# Ascites proteins in mice bearing ID8-FSHR versus parental ID8 ovarian tumours

ID8 mouse ovarian cancer cells were engineered to express the follicle stimulating hormone receptor (FSHR), creating an antigen that FSH-bearing chimeric endocrine receptor T cells can recognise. Ascites fluid from mice with intraperitoneal ID8-FSHR tumours was compared with ascites from mice carrying the parental, FSHR-negative ID8 line.

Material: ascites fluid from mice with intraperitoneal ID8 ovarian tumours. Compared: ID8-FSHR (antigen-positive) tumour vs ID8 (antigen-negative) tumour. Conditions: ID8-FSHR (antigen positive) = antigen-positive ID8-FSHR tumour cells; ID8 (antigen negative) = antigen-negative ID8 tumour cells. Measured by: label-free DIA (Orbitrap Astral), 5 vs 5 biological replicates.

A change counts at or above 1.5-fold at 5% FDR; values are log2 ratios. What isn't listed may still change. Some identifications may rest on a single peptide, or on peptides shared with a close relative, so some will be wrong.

Of 1881 proteins compared, none was higher and 1 lower in “ID8-FSHR (antigen positive)” than in “ID8 (antigen negative)”.

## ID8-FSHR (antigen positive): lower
- Shbg – Sex hormone-binding globulin [P97497] — -1.2, 5/5 agree

The ascites proteome was very similar between the two tumour types, and sex hormone-binding globulin was about 2.3-fold lower in the FSHR-expressing tumour setting. Because the fluid is mostly plasma-derived, differences originating from tumour cells themselves may be diluted by circulating proteins.